Title: SCO1192 – DUF779 domain-containing protein, Streptomyces coelicolor

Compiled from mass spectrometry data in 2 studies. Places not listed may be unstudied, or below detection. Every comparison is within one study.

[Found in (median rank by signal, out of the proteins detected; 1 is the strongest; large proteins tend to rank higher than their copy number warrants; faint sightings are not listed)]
cultured cells  no. 1100 of 2000 (1 study)

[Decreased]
Streptomyces coelicolor colonies grown on SFM agar; strain 2H1A vs wild type: 2.4× (n=3)
Streptomyces coelicolor colonies grown on SFM agar; strain 9H1A vs wild type: 3.7× (n=3)